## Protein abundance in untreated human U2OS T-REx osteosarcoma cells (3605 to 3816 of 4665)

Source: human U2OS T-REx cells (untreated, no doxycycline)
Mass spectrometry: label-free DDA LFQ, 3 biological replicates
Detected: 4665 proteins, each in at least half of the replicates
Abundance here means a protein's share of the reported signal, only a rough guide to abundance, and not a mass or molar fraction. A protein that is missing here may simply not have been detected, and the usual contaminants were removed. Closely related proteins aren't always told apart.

Rank,Symbol,Protein id,Name,Share (ppm)
3605,ZNF438,Q7Z4V0,Zinc finger protein 438,7.4
3606,FKBP5,Q13451,Peptidyl-prolyl cis-trans isomerase FKBP5,7.4
3607,TRIM26,Q12899,Tripartite motif-containing protein 26,7.4
3608,TANC1,Q9C0D5,Protein TANC1,7.4
3609,ADPGK,Q9BRR6,ADP-dependent glucokinase,7.4
3610,GON7,Q9BXV9,EKC/KEOPS complex subunit GON7,7.4
3611,TOR1A,O14656,Torsin-1A,7.4
3612,TCEAL2,Q9H3H9,Transcription elongation factor A protein-like 2,7.4
3613,DPCD,Q9BVM2,Protein DPCD,7.4
3614,RANBP9,Q96S59,Ran-binding protein 9,7.3
3615,ANKLE2,Q86XL3,Ankyrin repeat and LEM domain-containing protein 2,7.3
3616,MKKS,Q9HB66,Alternative protein MKKS,7.3
3617,EBNA1BP2,Q99848,Probable rRNA-processing protein EBP2,7.3
3618,PSMB9,P28065,Proteasome subunit beta type-9,7.3
3619,ARFGEF1,Q9Y6D6,Brefeldin A-inhibited guanine nucleotide-exchange protein 1,7.3
3620,LIPA,P38571,Lysosomal acid lipase/cholesteryl ester hydrolase,7.3
3621,ARID1B,Q8NFD5,AT-rich interactive domain-containing protein 1B,7.3
3622,TSR2,Q969E8,Pre-rRNA-processing protein TSR2 homolog,7.3
3623,STARD7,Q9NQZ5,"StAR-related lipid transfer protein 7, mitochondrial",7.3
3624,BIN3,Q9NQY0,Bridging integrator 3,7.3
3625,BCS1L,Q9Y276,Mitochondrial chaperone BCS1,7.3
3626,TUSC2,O75896,Tumor suppressor candidate 2,7.3
3627,DOK1,Q99704,Docking protein 1,7.3
3628,ATG4B,Q9Y4P1,Cysteine protease ATG4B,7.3
3629,RGPD3/RGPD1/RGPD2,A6NKT7,RanBP2-like and GRIP domain-containing protein 3,7.3
3630,ZNF622,Q969S3,Cytoplasmic 60S subunit biogenesis factor ZNF622,7.2
3631,ELP5,Q8TE02,Elongator complex protein 5,7.2
3632,ACSF2,Q96CM8,"Medium-chain acyl-CoA ligase ACSF2, mitochondrial",7.2
3633,SRC,P12931,Proto-oncogene tyrosine-protein kinase Src,7.2
3634,VPS11,Q9H270,Vacuolar protein sorting-associated protein 11 homolog,7.2
3635,PSTPIP2,Q9H939,Proline-serine-threonine phosphatase-interacting protein 2,7.2
3636,TUBB4A,P04350,Tubulin beta-4A chain,7.2
3637,NSMCE2,Q96MF7,E3 SUMO-protein ligase NSE2,7.2
3638,DROSHA,Q9NRR4,Ribonuclease 3,7.2
3639,CBL,P22681,E3 ubiquitin-protein ligase CBL,7.1
3640,YJU2,Q9BW85,Splicing factor YJU2,7.1
3641,TP53BP1,Q12888,TP53-binding protein 1,7.1
3642,NOC3L,Q8WTT2,Nucleolar complex protein 3 homolog,7.1
3643,CREG1,O75629,Protein CREG1,7.1
3644,ELOVL5,Q9NYP7,Very long chain fatty acid elongase 5,7.1
3645,FBXO3,Q9UK99,F-box only protein 3,7
3646,NCBP2AS2,Q69YL0,Protein NCBP2AS2,7
3647,POLR3B,Q9NW08,DNA-directed RNA polymerase III subunit RPC2,7
3648,ARHGEF40,Q8TER5,Rho guanine nucleotide exchange factor 40,7
3649,ICE2,Q659A1,Little elongation complex subunit 2,7
3650,MAP3K4,Q9Y6R4,Mitogen-activated protein kinase kinase kinase 4,7
3651,TRAPPC6B,Q86SZ2,Trafficking protein particle complex subunit 6B,7
3652,GATAD2A,Q86YP4,Transcriptional repressor p66-alpha,7
3653,XAGE1A,Q9HD64,X antigen family member 1,7
3654,PTAR1,Q7Z6K3,Protein prenyltransferase alpha subunit repeat-containing protein 1,7
3655,PRXL2B,Q8TBF2,Prostamide/prostaglandin F synthase,7
3656,RCOR1,Q9UKL0,REST corepressor 1,6.9
3657,MTMR12,Q9C0I1,Myotubularin-related protein 12,6.9
3658,WDR44,Q5JSH3,WD repeat-containing protein 44,6.9
3659,CETN2,P41208,Centrin-2,6.9
3660,SHOC2,Q9UQ13,Leucine-rich repeat protein SHOC-2,6.9
3661,GMNN,O75496,Geminin,6.9
3662,ALKBH1,Q13686,Nucleic acid dioxygenase ALKBH1,6.9
3663,MAP7D2,Q96T17,MAP7 domain-containing protein 2,6.9
3664,SETD3,Q86TU7,Actin-histidine N-methyltransferase,6.9
3665,NDUFS5,O43920,NADH dehydrogenase [ubiquinone] iron-sulfur protein 5,6.9
3666,CDKAL1,Q5VV42,Threonylcarbamoyladenosine tRNA methylthiotransferase,6.9
3667,MIS18A,Q9NYP9,Protein Mis18-alpha,6.9
3668,KYAT1,Q16773,Kynurenine--oxoglutarate transaminase 1,6.9
3669,FAM111B,Q6SJ93,Serine protease FAM111B,6.8
3670,SCLY,Q96I15,Selenocysteine lyase,6.8
3671,CNOT7,Q9UIV1,CCR4-NOT transcription complex subunit 7,6.8
3672,RNF126,Q9BV68,E3 ubiquitin-protein ligase RNF126,6.8
3673,RBMS1,P29558,"RNA-binding motif, single-stranded-interacting protein 1",6.8
3674,EIF2AK4,Q9P2K8,eIF-2-alpha kinase GCN2,6.8
3675,STK38,Q15208,Serine/threonine-protein kinase 38,6.8
3676,POLR1A,O95602,DNA-directed RNA polymerase I subunit RPA1,6.8
3677,RINT1,Q6NUQ1,RAD50-interacting protein 1,6.8
3678,WDR55,Q9H6Y2,WD repeat-containing protein 55,6.8
3679,MAP4K5,Q9Y4K4,Mitogen-activated protein kinase kinase kinase kinase 5,6.8
3680,STAG1,Q8WVM7,Cohesin subunit SA-1,6.8
3681,PPP1R11,O60927,E3 ubiquitin-protein ligase PPP1R11,6.8
3682,NADK2,Q4G0N4,"NAD kinase 2, mitochondrial",6.7
3683,NDUFA8,P51970,NADH dehydrogenase [ubiquinone] 1 alpha subcomplex subunit 8,6.7
3684,RPS4Y2,Q8TD47,"Small ribosomal subunit protein eS4, Y isoform 2",6.7
3685,AVL9,Q8NBF6,Late secretory pathway protein AVL9 homolog,6.7
3686,TRAPPC2L,Q9UL33,Trafficking protein particle complex subunit 2-like protein,6.7
3687,PCYT2,Q99447,Ethanolamine-phosphate cytidylyltransferase,6.7
3688,STX5,Q13190,Syntaxin-5,6.7
3689,CENPE,Q02224,Centromere-associated protein E,6.7
3690,ACOT13,Q9NPJ3,Acyl-coenzyme A thioesterase 13,6.7
3691,PTS,Q03393,6-pyruvoyl tetrahydrobiopterin synthase,6.7
3692,PAXX,Q9BUH6,Protein PAXX,6.7
3693,OXA1L,Q15070,Mitochondrial inner membrane protein OXA1L,6.7
3694,PELP1,Q8IZL8,"Proline-, glutamic acid- and leucine-rich protein 1",6.6
3695,DGKA,P23743,Diacylglycerol kinase alpha,6.6
3696,BCKDHA,P12694,"2-oxoisovalerate dehydrogenase subunit alpha, mitochondrial",6.6
3697,CDKN3,Q16667,Cyclin-dependent kinase inhibitor 3,6.6
3698,IFI35,P80217,Interferon-induced 35 kDa protein,6.6
3699,CCND2,P30279,G1/S-specific cyclin-D2,6.6
3700,TRAPPC13,A5PLN9,Trafficking protein particle complex subunit 13,6.6
3701,OCLN,Q16625,Occludin,6.6
3702,GHITM,Q9H3K2,Growth hormone-inducible transmembrane protein,6.6
3703,PHLDA3,Q9Y5J5,Pleckstrin homology-like domain family A member 3,6.5
3704,ADAM17,P78536,Disintegrin and metalloproteinase domain-containing protein 17,6.5
3705,UBE2A,P49459,Ubiquitin-conjugating enzyme E2 A,6.5
3706,ARGLU1,Q9NWB6,Arginine and glutamate-rich protein 1,6.5
3707,EHD2,Q9NZN4,EH domain-containing protein 2,6.5
3708,MYO1E,Q12965,Unconventional myosin-Ie,6.5
3709,USP32,Q8NFA0,Ubiquitin carboxyl-terminal hydrolase 32,6.5
3710,WDR59,Q6PJI9,GATOR2 complex protein WDR59,6.5
3711,ISY1,Q9ULR0,Pre-mRNA-splicing factor ISY1 homolog,6.5
3712,UBAC1,Q9BSL1,Ubiquitin-associated domain-containing protein 1,6.5
3713,RALY,Q9UKM9,RNA-binding protein Raly,6.5
3714,ANO10,Q9NW15,Anoctamin-10,6.5
3715,ODR4,Q5SWX8,Protein odr-4 homolog,6.5
3716,EXOC2,Q96KP1,Exocyst complex component 2,6.5
3717,AGK,Q53H12,"Acylglycerol kinase, mitochondrial",6.5
3718,PI4KB,Q9UBF8,Phosphatidylinositol 4-kinase beta,6.5
3719,CHAC2,Q8WUX2,Glutathione-specific gamma-glutamylcyclotransferase 2,6.5
3720,TNIP1,Q15025,TNFAIP3-interacting protein 1,6.5
3721,CBX1,P83916,Chromobox protein homolog 1,6.4
3722,CCNA2,P20248,Cyclin-A2,6.4
3723,GALT,P07902,Galactose-1-phosphate uridylyltransferase,6.4
3724,SSH3,Q8TE77,Protein phosphatase Slingshot homolog 3,6.4
3725,KEAP1,Q14145,Kelch-like ECH-associated protein 1,6.4
3726,SLFN14,P0C7P3,Protein SLFN14,6.4
3727,PNPLA6,Q8IY17,Patatin-like phospholipase domain-containing protein 6,6.4
3728,ASRGL1,Q7L266,Isoaspartyl peptidase/L-asparaginase,6.4
3729,PKN1,Q16512,Serine/threonine-protein kinase N1,6.4
3730,RBM7,Q9Y580,RNA-binding protein 7,6.4
3731,GPR107,Q5VW38,Protein GPR107,6.4
3732,CHD8,Q9HCK8,Chromodomain-helicase-DNA-binding protein 8,6.4
3733,WDR13,Q9H1Z4,WD repeat-containing protein 13,6.4
3734,MSRA,Q9UJ68,Mitochondrial peptide methionine sulfoxide reductase,6.4
3735,BRAP,Q7Z569,BRCA1-associated protein,6.4
3736,GPN3,Q9UHW5,GPN-loop GTPase 3,6.4
3737,PANX1,Q96RD7,Pannexin-1,6.4
3738,LMF2,Q9BU23,Lipase maturation factor 2,6.3
3739,GRPEL2,Q8TAA5,"GrpE protein homolog 2, mitochondrial",6.3
3740,KLC4,Q9NSK0,Kinesin light chain 4,6.3
3741,GSK3A,P49840,Glycogen synthase kinase-3 alpha,6.3
3742,EXOC3,O60645,Exocyst complex component 3,6.3
3743,SAMD4A,Q9UPU9,Protein Smaug homolog 1,6.3
3744,KIF14,Q15058,Kinesin-like protein KIF14,6.3
3745,OXSM,Q9NWU1,"3-oxoacyl-[acyl-carrier-protein] synthase, mitochondrial",6.3
3746,KATNA1,O75449,Katanin p60 ATPase-containing subunit A1,6.3
3747,RAB5A,P20339,Ras-related protein Rab-5A,6.3
3748,NRF1,Q16656,Nuclear respiratory factor 1,6.3
3749,WASF1,Q92558,Actin-binding protein WASF1,6.3
3750,RGS10,O43665,Regulator of G-protein signaling 10,6.3
3751,CCN1,O00622,CCN family member 1,6.3
3752,SSU72,Q9NP77,RNA polymerase II subunit A C-terminal domain phosphatase SSU72,6.2
3753,SEPTIN6,Q14141,Septin-6,6.2
3754,PRAME,P78395,Melanoma antigen preferentially expressed in tumors,6.2
3755,NRGN,Q92686,Neurogranin,6.2
3756,MRPL35,Q9NZE8,Large ribosomal subunit protein bL35m,6.2
3757,LAMTOR3,Q9UHA4,Ragulator complex protein LAMTOR3,6.2
3758,NUP210,Q8TEM1,Nuclear pore membrane glycoprotein 210,6.2
3759,TAX1BP3,O14907,Tax1-binding protein 3,6.2
3760,RNF14,Q9UBS8,E3 ubiquitin-protein ligase RNF14,6.2
3761,CRNN,Q9UBG3,Cornulin,6.2
3762,MRPL34,Q9BQ48,Large ribosomal subunit protein bL34m,6.2
3763,TDP2,O95551,Tyrosyl-DNA phosphodiesterase 2,6.2
3764,SCRN3,Q0VDG4,Secernin-3,6.2
3765,RPP38,P78345,Ribonuclease P protein subunit p38,6.1
3766,CCDC30,Q5VVM6,Coiled-coil domain-containing protein 30,6.1
3767,SYPL1,Q16563,Synaptophysin-like protein 1,6.1
3768,SYNGR2,O43760,Synaptogyrin-2,6.1
3769,TTF2,Q9UNY4,Transcription termination factor 2,6.1
3770,MICU2,Q8IYU8,"Calcium uptake protein 2, mitochondrial",6.1
3771,SNX9,Q9Y5X1,Sorting nexin-9,6.1
3772,METTL15,A6NJ78,12S rRNA N(4)-cytidine methyltransferase METTL15,6.1
3773,COL4A2,P08572,Collagen alpha-2(IV) chain,6.1
3774,SETD7,Q8WTS6,Histone-lysine N-methyltransferase SETD7,6.1
3775,RASAL2,Q9UJF2,Ras GTPase-activating protein nGAP,6.1
3776,CDK16,Q00536,Cyclin-dependent kinase 16,6.1
3777,SP1,P08047,Transcription factor Sp1,6.1
3778,CROCC2,H7BZ55,Ciliary rootlet coiled-coil protein 2,6.1
3779,ARHGEF10,O15013,Rho guanine nucleotide exchange factor 10,6.1
3780,PIK3R4,Q99570,Phosphoinositide 3-kinase regulatory subunit 4,6.1
3781,LHPP,Q9H008,Phospholysine phosphohistidine inorganic pyrophosphate phosphatase,6.1
3782,ATPAF2,Q8N5M1,ATP synthase mitochondrial F1 complex assembly factor 2,6.1
3783,CUEDC2,Q9H467,CUE domain-containing protein 2,6.1
3784,MRPS24,Q96EL2,Small ribosomal subunit protein uS3m,6
3785,ATG12,O94817,Ubiquitin-like protein ATG12,6
3786,TSSC4,Q9Y5U2,U5 small nuclear ribonucleoprotein TSSC4,6
3787,BNIP1,Q12981,Vesicle transport protein SEC20,6
3788,TAP1,Q03518,Antigen peptide transporter 1,6
3789,NCS1,P62166,Neuronal calcium sensor 1,6
3790,P3H4,Q92791,Endoplasmic reticulum protein SC65,6
3791,BSDC1,Q9NW68,BSD domain-containing protein 1,6
3792,C5orf22,Q49AR2,UPF0489 protein C5orf22,6
3793,RAPH1,Q70E73,Ras-associated and pleckstrin homology domains-containing protein 1,6
3794,AFG2B,Q9BVQ7,ATPase family gene 2 protein homolog B,6
3795,FAM118B,Q9BPY3,Protein FAM118B,6
3796,CD70,P32970,CD70 antigen,6
3797,URI1,O94763,Unconventional prefoldin RPB5 interactor 1,5.9
3798,ANKRD28,O15084,Serine/threonine-protein phosphatase 6 regulatory ankyrin repeat subunit A,5.9
3799,PDRG1,Q9NUG6,p53 and DNA damage-regulated protein 1,5.9
3800,DESI1,Q6ICB0,Desumoylating isopeptidase 1,5.9
3801,SAP18,O00422,Histone deacetylase complex subunit SAP18,5.9
3802,RETSAT,Q6NUM9,"All-trans-retinol 13,14-reductase",5.9
3803,ASB6,Q9NWX5,Ankyrin repeat and SOCS box protein 6,5.9
3804,HIRIP3,Q9BW71,HIRA-interacting protein 3,5.9
3805,GFER,P55789,FAD-linked sulfhydryl oxidase ALR,5.9
3806,PUM2,Q8TB72,Pumilio homolog 2,5.9
3807,MTMR2,Q13614,"Phosphatidylinositol-3,5-bisphosphate 3-phosphatase MTMR2",5.9
3808,CGGBP1,Q9UFW8,CGG triplet repeat-binding protein 1,5.9
3809,HMGN5,P82970,High mobility group nucleosome-binding domain-containing protein 5,5.9
3810,PALS1,Q8N3R9,Protein PALS1,5.9
3811,OTUD5,Q96G74,OTU domain-containing protein 5,5.9
3812,PRC1,O43663,Protein regulator of cytokinesis 1,5.9
3813,SPAG1,Q07617,Sperm-associated antigen 1,5.9
3814,CTNNBIP1,Q9NSA3,Beta-catenin-interacting protein 1,5.8
3815,DCAF8L2,P0C7V8,DDB1- and CUL4-associated factor 8-like protein 2,5.8
3816,LRRC7,Q96NW7,Leucine-rich repeat-containing protein 7,5.8